Title: hog-1 (Mitogen-activated protein kinase hog-1) in Neurospora crassa

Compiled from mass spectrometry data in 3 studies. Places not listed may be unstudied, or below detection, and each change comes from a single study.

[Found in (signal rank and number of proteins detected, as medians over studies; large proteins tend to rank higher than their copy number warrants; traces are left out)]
* mycelium  no. 440 of 3600 (1 study)
* conidia  no. 570 of 3600 (1 study)
* cultured cells  no. 600 of 3200 (2 studies, 560 to 640)